Dyrk1a Dual specificity tyrosine-phosphorylation-regulated kinase 1A, Rattus norvegicus

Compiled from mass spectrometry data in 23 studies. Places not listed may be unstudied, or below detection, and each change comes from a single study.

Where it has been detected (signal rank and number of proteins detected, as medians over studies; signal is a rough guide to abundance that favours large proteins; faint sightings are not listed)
  frontal cortex: rank 1700 of 5800 (2 studies, 830 to 2700)
  neurointermediate lobe of pituitary: rank 2600 of 7400 (2 studies, 2500 to 2600)
  primitive heart tube: rank 2600 of 7100 (1 study)
  INS-1 832/13 cells: rank 1800 of 3200 (1 study)
  INS-1E cells: rank 3200 of 10000 (1 study)
  heart primordium: rank 2700 of 7200 (1 study)
  lateral septum: rank 2000 of 3800 (1 study)
  atrial cardiomyocytes: rank 2200 of 4400 (1 study)
  hippocampus: rank 3200 of 8500 (2 studies, 3000 to 3400)
  cardiomyocytes: rank 2600 of 5500 (1 study)
  oligodendrocyte precursor cells: rank 2300 of 3400 (1 study)
  cerebellum molecular layer: rank 2900 of 5100 (1 study)
  nucleus accumbens: rank 3200 of 5900 (2 studies, 2700 to 3700)
  cortical neurons: rank 2900 of 4700 (1 study)
  cerebellar white matter: rank 3100 of 4900 (1 study)
  right atrium: rank 3500 of 5700 (1 study)
  left atrium: rank 3500 of 5600 (1 study)
  spinal cord: rank 3700 of 6200 (3 studies, 2800 to 4300)
  bone marrow mesenchymal stromal cells: rank 4200 of 7300 (1 study)
  left ventricle: rank 3700 of 5400 (1 study)

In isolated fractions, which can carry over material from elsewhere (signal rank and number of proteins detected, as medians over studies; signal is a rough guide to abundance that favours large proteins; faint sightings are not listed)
  INS-1E cells, cytoplasm: rank 1900 of 6800 (1 study)
  INS-1E cells, nucleus: rank 2200 of 9300 (1 study)

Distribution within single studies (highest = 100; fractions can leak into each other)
  fractions of INS-1E cells: cytoplasm 100, nucleus 97, whole 50, membranes 31

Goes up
  membrane-enriched fraction of rat L6 myoblast cell line differentiated into myotubes | 3 days of differentiation vs undifferentiated myoblasts | 1.4-fold (n=3)
  membrane-enriched fraction of rat L6 myoblast cell line differentiated into myotubes | 7-day myotubes vs undifferentiated myoblasts | 1.4-fold (n=3)

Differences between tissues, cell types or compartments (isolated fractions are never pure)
  Rattus norvegicus INS-1E cells | cytoplasm vs total lysate | 1.6-fold higher (n=3)
  Rattus norvegicus INS-1E cells | membrane fraction vs total lysate | 1.9-fold lower (n=3)
  Rattus norvegicus INS-1E cells | nucleus vs total lysate | 1.8-fold higher (n=3)